Proteome of vehicle-treated human OCI-Ly18 diffuse large B-cell lymphoma cells (1 to 382 of 8023)

OCI-Ly18 is a human germinal center B-cell-like diffuse large B-cell lymphoma cell line. These cells were cultured with DMSO only, as controls for epigenetic drug treatments, and whole-cell lysates were measured by label-free proteomics.

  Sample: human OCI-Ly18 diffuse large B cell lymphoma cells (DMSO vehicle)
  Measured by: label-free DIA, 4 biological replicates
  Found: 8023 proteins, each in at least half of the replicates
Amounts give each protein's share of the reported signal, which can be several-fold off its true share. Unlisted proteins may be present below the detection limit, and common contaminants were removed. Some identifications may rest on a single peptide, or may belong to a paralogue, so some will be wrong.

Rank	Gene	Protein	Abundance (ppm)
1	H2BC5	Histone H2B type 1-D	46000
2	H4C1	Histone H4	30000
3	H2AX	Histone H2AX	26000
4	H3-7	Histone H3-7	20000
5	H1-5	Histone H1.5	18000
6	GAPDH	Glyceraldehyde-3-phosphate dehydrogenase	10000
7	H2AC11/H2AC7/H2AC20/…	Histone H2A type 1	8700
8	ACTB/ACTG1	Actin, cytoplasmic 1	8600
9	HNRNPA2B1	Heterogeneous nuclear ribonucleoproteins A2/B1	7700
10	HSP90AA1	Heat shock protein HSP 90-alpha	7400
11	HSP90AB1	Heat shock protein HSP 90-beta	7400
12	ENO1	Alpha-enolase	7200
13	NPM1	Nucleophosmin	6500
14	ACTBL2	Beta-actin-like protein 2	6100
15	TUBA4A	Tubulin alpha-4A chain	6000
16	PTMA	Prothymosin alpha	5800
17	HNRNPA1	Heterogeneous nuclear ribonucleoprotein A1	5600
18	PGK1	Phosphoglycerate kinase 1	4800
19	HSPA8	Heat shock cognate 71 kDa protein	4800
20	H1-3	Histone H1.3	4500
21	HSPD1	60 kDa heat shock protein, mitochondrial	4400
22	TPI1	Triosephosphate isomerase	4300
23	LDHB	L-lactate dehydrogenase B chain	4300
24	EEF1A1	Elongation factor 1-alpha 1	4200
25	UBA52	Ubiquitin-ribosomal protein eL40 fusion protein	4100
26	PFN1	Profilin-1	4000
27	SHMT2	Serine hydroxymethyltransferase, mitochondrial	4000
28	PPIA	Peptidyl-prolyl cis-trans isomerase A	3800
29	NME1	Nucleoside diphosphate kinase A	3700
30	ALDOA	Fructose-bisphosphate aldolase A	3600
31	YWHAG	14-3-3 protein gamma	3600
32	SOD1	Superoxide dismutase [Cu-Zn]	3400
33	RPS3A	Small ribosomal subunit protein eS1	3300
34	RPS4X	Small ribosomal subunit protein eS4, X isoform	3200
35	EIF5A	Eukaryotic translation initiation factor 5A-1	3200
36	SLC25A5	ADP/ATP translocase 2	3100
37	H3-3A	Histone H3.3	3100
38	PKM	Pyruvate kinase PKM	3100
39	CFL1	Cofilin-1	3100
40	HNRNPK	Heterogeneous nuclear ribonucleoprotein K	3100
41	TUBA1C	Tubulin alpha-1C chain	3100
42	H2AC21	Histone H2A type 2-B	3000
43	RPL15	Large ribosomal subunit protein eL15	3000
44	YWHAE	14-3-3 protein epsilon	2900
45	PRDX1	Peroxiredoxin-1	2800
46	HSPA5	Endoplasmic reticulum chaperone BiP	2800
47	HMGB1	High mobility group protein B1	2800
48	RPL17	Large ribosomal subunit protein uL22	2800
49	TUBB	Tubulin beta chain	2800
50	LDHA	L-lactate dehydrogenase A chain	2800
51	PRDX2	Peroxiredoxin-2	2700
52	HDGFL2	Hepatoma-derived growth factor-related protein 2	2700
53	NCL	Nucleolin	2600
54	RPL13	Large ribosomal subunit protein eL13	2500
55	HNRNPC	Heterogeneous nuclear ribonucleoproteins C1/C2	2500
56	RPL10	Large ribosomal subunit protein uL16	2400
57	RPS17	Small ribosomal subunit protein eS17	2400
58	EEF2	Elongation factor 2	2300
59	EZR	Ezrin	2300
60	RPS19	Small ribosomal subunit protein eS19	2300
61	PRDX4	Peroxiredoxin-4	2200
62	HNRNPU	Heterogeneous nuclear ribonucleoprotein U	2100
63	RPL5	Large ribosomal subunit protein uL18	2100
64	RPL3	Large ribosomal subunit protein uL3	2000
65	MDH2	Malate dehydrogenase, mitochondrial	2000
66	RPS6	Small ribosomal subunit protein eS6	2000
67	RAN	GTP-binding nuclear protein Ran	2000
68	HNRNPM	Heterogeneous nuclear ribonucleoprotein M	2000
69	RPL18	Large ribosomal subunit protein eL18	1900
70	RPS3	Small ribosomal subunit protein uS3	1900
71	RPS26	Small ribosomal subunit protein eS26	1900
72	H2AZ1/H2AZ2	Histone H2A.Z	1900
73	RPSA	Small ribosomal subunit protein uS2	1900
74	TUBB6	Tubulin beta-6 chain	1900
75	HNRNPH1	Heterogeneous nuclear ribonucleoprotein H	1900
76	SET	Protein SET	1900
77	RPL7	Large ribosomal subunit protein uL30	1900
78	RPL10A	Large ribosomal subunit protein uL1	1800
79	RPL12	Large ribosomal subunit protein uL11	1800
80	HSP90B1	Endoplasmin	1800
81	PA2G4	Proliferation-associated protein 2G4	1800
82	ALDOC	Fructose-bisphosphate aldolase C	1800
83	ECI1	Enoyl-CoA delta isomerase 1, mitochondrial	1800
84	RPL23	Large ribosomal subunit protein uL14	1800
85	YWHAZ	14-3-3 protein zeta/delta	1800
86	STMN1	Stathmin	1700
87	CCT8	T-complex protein 1 subunit theta	1700
88	RPL21	Large ribosomal subunit protein eL21	1700
89	RPL19	Large ribosomal subunit protein eL19	1700
90	TPM2	Tropomyosin beta chain	1700
91	TKT	Transketolase	1600
92	HNRNPL	Heterogeneous nuclear ribonucleoprotein L	1600
93	CCT2	T-complex protein 1 subunit beta	1600
94	TLN1	Talin-1	1600
95	ATP5F1A	ATP synthase F(1) complex subunit alpha, mitochondrial	1600
96	PGAM1	Phosphoglycerate mutase 1	1600
97	GDI2	Rab GDP dissociation inhibitor beta	1600
98	CCT6A	T-complex protein 1 subunit zeta	1600
99	SUMO2	Small ubiquitin-related modifier 2	1500
100	SERBP1	SERPINE1 mRNA-binding protein 1	1500
101	ATP5F1B	ATP synthase F(1) complex subunit beta, mitochondrial	1500
102	EFTUD2	116 kDa U5 small nuclear ribonucleoprotein component	1500
103	HSPE1	10 kDa heat shock protein, mitochondrial	1500
104	SP100	Nuclear autoantigen Sp-100	1500
105	SFPQ	Splicing factor, proline- and glutamine-rich	1500
106	CANX	Calnexin	1500
107	YWHAB	14-3-3 protein beta/alpha	1500
108	TCP1	T-complex protein 1 subunit alpha	1500
109	CCT4	T-complex protein 1 subunit delta	1500
110	PDIA3	Protein disulfide-isomerase A3	1500
111	RPLP0	Large ribosomal subunit protein uL10	1500
112	EEF1B2	Elongation factor 1-beta	1400
113	HNRNPA3	Heterogeneous nuclear ribonucleoprotein A3	1400
114	VDAC1	Non-selective voltage-gated ion channel VDAC1	1400
115	RPL8	Large ribosomal subunit protein uL2	1400
116	TXN	Thioredoxin	1400
117	RPLP2	Large ribosomal subunit protein P2	1400
118	RPL4	Large ribosomal subunit protein uL4	1400
119	NONO	Non-POU domain-containing octamer-binding protein	1400
120	HMGA1	High mobility group protein HMG-I/HMG-Y	1400
121	LMNB1	Lamin-B1	1300
122	TUBB3	Tubulin beta-3 chain	1300
123	LCP1	Plastin-2	1300
124	TUFM	Elongation factor Tu, mitochondrial	1300
125	RPL31	Large ribosomal subunit protein eL31	1300
126	RPL28	Large ribosomal subunit protein eL28	1300
127	EIF4A1	Eukaryotic initiation factor 4A-I	1300
128	RPS9	Small ribosomal subunit protein uS4	1300
129	RPS18	Small ribosomal subunit protein uS13	1300
130	HNRNPD	Heterogeneous nuclear ribonucleoprotein D0	1300
131	RPS13	Small ribosomal subunit protein uS15	1300
132	RPL14	Large ribosomal subunit protein eL14	1300
133	RPS16	Small ribosomal subunit protein uS9	1300
134	RPL18A	Large ribosomal subunit protein eL20	1300
135	NME2	Nucleoside diphosphate kinase B	1300
136	RPL29	Large ribosomal subunit protein eL29	1300
137	SNRPGP15/SNRPG	Putative small nuclear ribonucleoprotein G-like protein 15	1300
138	RPS20	Small ribosomal subunit protein uS10	1300
139	PPIAL4D	Peptidyl-prolyl cis-trans isomerase A-like 4D	1200
140	TRA2B	Transformer-2 protein homolog beta	1200
141	RPS23	Small ribosomal subunit protein uS12	1200
142	HMGB2	High mobility group protein B2	1200
143	RPS11	Small ribosomal subunit protein uS17	1200
144	TRIM25	E3 ubiquitin/ISG15 ligase TRIM25	1200
145	KPNB1	Importin subunit beta-1	1200
146	RANBP1	Ran-specific GTPase-activating protein	1200
147	RPS25	Small ribosomal subunit protein eS25	1200
148	RPS2	Small ribosomal subunit protein uS5	1200
149	H2AC4/H2AC25/H2AC6	Histone H2A type 1-B/E	1200
150	RPS14	Small ribosomal subunit protein uS11	1200
151	HSPA4	Heat shock 70 kDa protein 4	1200
152	UCHL1	Ubiquitin carboxyl-terminal hydrolase isozyme L1	1200
153	CORO1A	Coronin-1A	1200
154	RPL7A	Large ribosomal subunit protein eL8	1100
155	ANP32B	Acidic leucine-rich nuclear phosphoprotein 32 family member B	1100
156	RPS15A	Small ribosomal subunit protein uS8	1100
157	PTBP1	Polypyrimidine tract-binding protein 1	1100
158	CCT7	T-complex protein 1 subunit eta	1100
159	EEF1G	Elongation factor 1-gamma	1100
160	RPL27A	Large ribosomal subunit protein uL15	1100
161	RPS7	Small ribosomal subunit protein eS7	1100
162	PCBP2	Poly(rC)-binding protein 2	1100
163	AHCY	Adenosylhomocysteinase	1100
164	HSPA9	Stress-70 protein, mitochondrial	1100
165	PPIB	Peptidyl-prolyl cis-trans isomerase B	1000
166	COX4I1	Cytochrome c oxidase subunit 4 isoform 1, mitochondrial	1000
167	TUBB4A	Tubulin beta-4A chain	1000
168	HLA-DRB1	HLA class II histocompatibility antigen, DRB1 beta chain	1000
169	STIP1	Stress-induced-phosphoprotein 1	1000
170	PEBP1	Phosphatidylethanolamine-binding protein 1	1000
171	TAGLN2	Transgelin-2	1000
172	QPRT	Nicotinate-nucleotide pyrophosphorylase [carboxylating]	1000
173	RPL34	Large ribosomal subunit protein eL34	1000
174	SRSF2	Serine/arginine-rich splicing factor 2	1000
175	XRCC5	X-ray repair cross-complementing protein 5	1000
176	RPL30	Large ribosomal subunit protein eL30	1000
177	PAICS	Bifunctional phosphoribosylaminoimidazole carboxylase/phosphoribosylaminoimidazole succinocarboxamide synthetase	990
178	RPL6	Large ribosomal subunit protein eL6	980
179	RPL22	Large ribosomal subunit protein eL22	960
180	HNRNPF	Heterogeneous nuclear ribonucleoprotein F	950
181	CS	Citrate synthase, mitochondrial	950
182	RPL13A	Large ribosomal subunit protein uL13	940
183	GSTP1	Glutathione S-transferase P	930
184	HCLS1	Hematopoietic lineage cell-specific protein	920
185	ANXA5	Annexin A5	910
186	RPS10	Small ribosomal subunit protein eS10	910
187	ARHGDIB	Rho GDP-dissociation inhibitor 2	900
188	HNRNPAB	Heterogeneous nuclear ribonucleoprotein A/B	900
189	RPL11	Large ribosomal subunit protein uL5	900
190	EIF4A3	Eukaryotic initiation factor 4A-III	890
191	RPS5	Small ribosomal subunit protein uS7	890
192	RPL35A	Large ribosomal subunit protein eL33	890
193	NAP1L4	Nucleosome assembly protein 1-like 4	880
194	NOLC1	Nucleolar and coiled-body phosphoprotein 1	880
195	RPS8	Small ribosomal subunit protein eS8	870
196	PGD	6-phosphogluconate dehydrogenase, decarboxylating	870
197	MIF	Macrophage migration inhibitory factor	860
198	PCNA	Proliferating cell nuclear antigen	860
199	CXCR4	C-X-C chemokine receptor type 4	860
200	COPB2	Coatomer subunit beta'	860
201	RBBP7	Histone-binding protein RBBP7	850
202	RPL35	Large ribosomal subunit protein uL29	850
203	FBL	rRNA 2'-O-methyltransferase fibrillarin	850
204	DUT	Deoxyuridine 5'-triphosphate nucleotidohydrolase, mitochondrial	850
205	RBMX	RNA-binding motif protein, X chromosome	840
206	VIM	Vimentin	840
207	CALR	Calreticulin	830
208	DDX5	Probable ATP-dependent RNA helicase DDX5	820
209	MYH9	Myosin-9	820
210	TPT1	Translationally-controlled tumor protein	820
211	NASP	Nuclear autoantigenic sperm protein	820
212	CLTC	Clathrin heavy chain 1	800
213	SLC25A3	Solute carrier family 25 member 3	800
214	PARP1	Poly [ADP-ribose] polymerase 1	800
215	RPLP1	Large ribosomal subunit protein P1	800
216	FEN1	Flap endonuclease 1	800
217	FASN	Fatty acid synthase	790
218	HSP90AB4P	Putative heat shock protein HSP 90-beta 4	790
219	ECH1	Delta(3,5)-Delta(2,4)-dienoyl-CoA isomerase, mitochondrial	790
220	MRPL13	Large ribosomal subunit protein uL13m	790
221	ACLY	ATP-citrate synthase	780
222	SYNCRIP	Heterogeneous nuclear ribonucleoprotein Q	780
223	RPL27	Large ribosomal subunit protein eL27	780
224	RACK1	Small ribosomal subunit protein RACK1	770
225	SRSF3	Serine/arginine-rich splicing factor 3	770
226	SNRPD1	Small nuclear ribonucleoprotein Sm D1	770
227	DDX39A	ATP-dependent RNA helicase DDX39A	770
228	WASHC4	WASH complex subunit 4	760
229	ILF3	Interleukin enhancer-binding factor 3	760
230	USP14	Ubiquitin carboxyl-terminal hydrolase 14	760
231	P4HB	Protein disulfide-isomerase	750
232	LARP1	La-related protein 1	730
233	RPL24	Large ribosomal subunit protein eL24	730
234	CDC42	Cell division control protein 42 homolog	720
235	ARF3	ADP-ribosylation factor 3	720
236	IMPDH2	Inosine-5'-monophosphate dehydrogenase 2	720
237	CCT5	T-complex protein 1 subunit epsilon	720
238	MATR3	Matrin-3	710
239	RBM14	RNA-binding protein 14	700
240	SUPT16H	FACT complex subunit SPT16	700
241	ANP32A	Acidic leucine-rich nuclear phosphoprotein 32 family member A	700
242	XRCC6	X-ray repair cross-complementing protein 6	700
243	EEF1D	Elongation factor 1-delta	700
244	ABCE1	ATP-binding cassette sub-family E member 1	690
245	PSMA1	Proteasome subunit alpha type-1	690
246	MYL6B	Myosin light chain 6B	690
247	DHX9	ATP-dependent RNA helicase A	690
248	IPO5	Importin-5	690
249	MTHFD1	C-1-tetrahydrofolate synthase, cytoplasmic	690
250	ARHGDIA	Rho GDP-dissociation inhibitor 1	680
251	MDH1	Malate dehydrogenase, cytoplasmic	680
252	SRSF6	Serine/arginine-rich splicing factor 6	680
253	AKR1B1	Aldo-keto reductase family 1 member B1	680
254	TALDO1	Transaldolase	670
255	SNRPD3	Small nuclear ribonucleoprotein Sm D3	670
256	MYL6	Myosin light polypeptide 6	670
257	ACAA2	3-ketoacyl-CoA thiolase, mitochondrial	660
258	HINT1	Adenosine 5'-monophosphoramidase HINT1	660
259	NARS1	Asparagine--tRNA ligase, cytoplasmic	650
260	RPL36	Large ribosomal subunit protein eL36	650
261	VCP	Transitional endoplasmic reticulum ATPase	650
262	TPM4	Tropomyosin alpha-4 chain	640
263	UBA1	Ubiquitin-like modifier-activating enzyme 1	640
264	PCBP1	Poly(rC)-binding protein 1	640
265	KHDRBS1	KH domain-containing, RNA-binding, signal transduction-associated protein 1	640
266	CBX3	Chromobox protein homolog 3	620
267	SUMO3	Small ubiquitin-related modifier 3	620
268	TUBB4B	Tubulin beta-4B chain	620
269	RHOA	Transforming protein RhoA	610
270	GOT2	Aspartate aminotransferase, mitochondrial	610
271	RALY	RNA-binding protein Raly	610
272	CACYBP	Calcyclin-binding protein	600
273	XAB2	Pre-mRNA-splicing factor SYF1	600
274	WDR1	WD repeat-containing protein 1	600
275	TCERG1	Transcription elongation regulator 1	600
276	CDC37	Hsp90 co-chaperone Cdc37	600
277	YWHAQ	14-3-3 protein theta	600
278	PHGDH	D-3-phosphoglycerate dehydrogenase	590
279	FUBP1	Far upstream element-binding protein 1	590
280	MCM7	DNA replication licensing factor MCM7	590
281	CCT3	T-complex protein 1 subunit gamma	590
282	RPL22L1	Ribosomal protein eL22-like	590
283	RAB10	Ras-related protein Rab-10	580
284	GPI	Glucose-6-phosphate isomerase	580
285	CRLF3	Cytokine receptor-like factor 3	580
286	HLA-DRA	HLA class II histocompatibility antigen, DR alpha chain	580
287	RUVBL2	RuvB-like 2	580
288	TRIM28	Transcription intermediary factor 1-beta	580
289	RPL23A	Large ribosomal subunit protein uL23	570
290	TMPO	Lamina-associated polypeptide 2, isoforms beta/gamma	570
291	C9orf78	Splicing factor C9orf78	570
292	RPL39/RPL39P5	Large ribosomal subunit protein eL39	570
293	RPL26	Large ribosomal subunit protein uL24	570
294	ACTN4	Alpha-actinin-4	560
295	ARF5	ADP-ribosylation factor 5	550
296	NDE1	Nuclear distribution protein nudE homolog 1	540
297	SRSF1	Serine/arginine-rich splicing factor 1	540
298	DBN1	Drebrin	540
299	PABPC4	Polyadenylate-binding protein 4	540
300	ATP5PB	ATP synthase peripheral stalk subunit b, mitochondrial	530
301	SPTAN1	Spectrin alpha chain, non-erythrocytic 1	520
302	CARHSP1	Calcium-regulated heat-stable protein 1	520
303	ALYREF	THO complex subunit 4	520
304	SAP18	Histone deacetylase complex subunit SAP18	510
305	ATIC	Bifunctional purine biosynthesis protein ATIC	510
306	IGF2BP1	Insulin-like growth factor 2 mRNA-binding protein 1	510
307	TOP2B	DNA topoisomerase 2-beta	510
308	PRPF19	Pre-mRNA-processing factor 19	510
309	MCM5	DNA replication licensing factor MCM5	510
310	UQCRC1	Cytochrome b-c1 complex subunit 1, mitochondrial	500
311	SPTBN1	Spectrin beta chain, non-erythrocytic 1	500
312	RPL36A	Large ribosomal subunit protein eL42	500
313	RPL37A	Large ribosomal subunit protein eL43	500
314	LMAN1	Protein ERGIC-53	500
315	SRP14	Signal recognition particle 14 kDa protein	500
316	H2BC26	Histone H2B type 3-B	500
317	U2AF2	Splicing factor U2AF 65 kDa subunit	500
318	YWHAH	14-3-3 protein eta	490
319	PARK7	Parkinson disease protein 7	490
320	HMGN1	Non-histone chromosomal protein HMG-14	490
321	VAPA	Vesicle-associated membrane protein-associated protein A	490
322	PRKDC	DNA-dependent protein kinase catalytic subunit	490
323	PRPF8	Pre-mRNA-processing-splicing factor 8	490
324	PSMD2	26S proteasome non-ATPase regulatory subunit 2	490
325	PSMB1	Proteasome subunit beta type-1	490
326	NAP1L1	Nucleosome assembly protein 1-like 1	480
327	DIDO1	Death-inducer obliterator 1	480
328	RAP1A	Ras-related protein Rap-1A	480
329	FAU	Ubiquitin-like FUBI-ribosomal protein eS30 fusion protein	470
330	CARD11	Caspase recruitment domain-containing protein 11	470
331	ME2	NAD-dependent malic enzyme, mitochondrial	470
332	PHB1	Prohibitin 1	470
333	EBP	3-beta-hydroxysteroid-Delta(8),Delta(7)-isomerase	470
334	UBE2N	Ubiquitin-conjugating enzyme E2 N	470
335	PSIP1	PC4 and SFRS1-interacting protein	470
336	YBX3	Y-box-binding protein 3	470
337	RPS27	Small ribosomal subunit protein eS27	460
338	MCM2	DNA replication licensing factor MCM2	460
339	POLD1	DNA polymerase delta catalytic subunit	460
340	TAF15	TATA-binding protein-associated factor 2N	460
341	PRKCSH	Glucosidase 2 subunit beta	460
342	VDAC2	Non-selective voltage-gated ion channel VDAC2	450
343	PABPC1	Polyadenylate-binding protein 1	450
344	RPL32	Large ribosomal subunit protein eL32	450
345	PRPS1	Ribose-phosphate pyrophosphokinase 1	450
346	CLTA	Clathrin light chain A	450
347	NUDC	Nuclear migration protein nudC	450
348	SRSF7	Serine/arginine-rich splicing factor 7	450
349	MACROH2A1	Core histone macro-H2A.1	450
350	SNRPB2	U2 small nuclear ribonucleoprotein B''	440
351	PHB2	Prohibitin-2	440
352	RABGAP1	Rab GTPase-activating protein 1	440
353	THRAP3	Thyroid hormone receptor-associated protein 3	440
354	PSME2	Proteasome activator complex subunit 2	440
355	TPR	Nucleoprotein TPR	440
356	PSMA6	Proteasome subunit alpha type-6	440
357	EHD1	EH domain-containing protein 1	440
358	CNDP2	Cytosolic non-specific dipeptidase	440
359	RPS28	Small ribosomal subunit protein eS28	440
360	PRDX3	Thioredoxin-dependent peroxide reductase, mitochondrial	440
361	G3BP1	Ras GTPase-activating protein-binding protein 1	430
362	ATP5PO	ATP synthase peripheral stalk subunit OSCP, mitochondrial	430
363	LSM14A	Protein LSM14 homolog A	430
364	ETFB	Electron transfer flavoprotein subunit beta	430
365	PPP2CA	Serine/threonine-protein phosphatase 2A catalytic subunit alpha isoform	430
366	DEK	Protein DEK	430
367	DDX3X	ATP-dependent RNA helicase DDX3X	430
368	IDH2	Isocitrate dehydrogenase [NADP], mitochondrial	430
369	ILF2	Interleukin enhancer-binding factor 2	430
370	GANAB	Neutral alpha-glucosidase AB	420
371	TSN	Translin	420
372	RPS15	Small ribosomal subunit protein uS19	420
373	PRMT1	Protein arginine N-methyltransferase 1	420
374	DNAJA1	DnaJ homolog subfamily A member 1	420
375	PDIA6	Protein disulfide-isomerase A6	420
376	EIF3I	Eukaryotic translation initiation factor 3 subunit I	420
377	SNRPB	Small nuclear ribonucleoprotein-associated proteins B and B'	420
378	TARDBP	TAR DNA-binding protein 43	420
379	UQCRC2	Cytochrome b-c1 complex subunit 2, mitochondrial	410
380	EIF3F	Eukaryotic translation initiation factor 3 subunit F	410
381	PTGES3	Prostaglandin E synthase 3	410
382	KHSRP	Far upstream element-binding protein 2	410

Core histones, GAPDH, heat shock proteins, hnRNPs and glycolytic enzymes make up the most abundant proteins, as in other proliferating lymphoid cells. Histone and tubulin entries stand for families of closely similar variants that are hard to tell apart by their peptides.